Akkermansia muciniphila metXA Homoserine O-acetyltransferase

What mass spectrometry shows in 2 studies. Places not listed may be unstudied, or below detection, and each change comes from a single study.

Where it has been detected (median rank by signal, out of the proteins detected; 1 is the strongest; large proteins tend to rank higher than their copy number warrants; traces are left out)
cultured cells; #800 of 1500 (1 study)

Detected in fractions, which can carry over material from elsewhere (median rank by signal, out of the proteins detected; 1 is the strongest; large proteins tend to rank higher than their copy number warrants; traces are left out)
cultured cells, EV-free supernatant; #280 of 1000 (1 study)

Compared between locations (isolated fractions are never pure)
extracellular vesicles vs EV-free supernatant — secreted fractions of Akkermansia muciniphila culture medium — 4.2x lower (n=3)